Probable glutathione peroxidase 5 (GPX5) in Arabidopsis thaliana [Q9LYB4]

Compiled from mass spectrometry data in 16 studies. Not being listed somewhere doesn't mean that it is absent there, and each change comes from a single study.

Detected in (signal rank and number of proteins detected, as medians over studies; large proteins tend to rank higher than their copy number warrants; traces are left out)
root [#1700 of 5700 (6 studies, 1000 to 4100)]
shoot [#2300 of 6000 (3 studies, 2300 to 2400)]
whole plant [#2100 of 4600 (3 studies, 1700 to 2900)]
seedling [#2900 of 4900 (3 studies, 2600 to 3100)]
seed [#4700 of 7800 (1 study)]

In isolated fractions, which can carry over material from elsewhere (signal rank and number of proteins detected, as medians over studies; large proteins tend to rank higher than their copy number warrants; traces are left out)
cultured cells, clathrin-coated vesicles [#960 of 3400 (1 study)]

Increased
pNHP1 line vs wild type [leaves of 28-day-old Arabidopsis thaliana plants]: 1.8-fold (n=3)
pNHP2 line vs wild type [leaves of 28-day-old Arabidopsis thaliana plants]: 1.7-fold (n=3)
72 h white light vs 0 h (etiolated) [whole seedlings of Arabidopsis thaliana Col-0 grown 3 days in the dark]: 1.6-fold (n=3)
carbon starvation vs control with carbon [Arabidopsis thaliana Col-0 plants]: quantified only in carbon starvation (n=4)
nitrogen starvation vs control with nitrogen [Arabidopsis thaliana Col-0 plants]: 1.7-fold (n=4)
nitrogen starvation vs control with nitrogen, in atg7 knockout [Arabidopsis thaliana plants]: 2.2-fold (n=4)

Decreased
proUBQ10::sfGFP-MfnG (OMY-producing) vs wild type [roots of 14-day-old Arabidopsis thaliana seedlings grown on MS Gelzan plates]: 1.6-fold (n=3)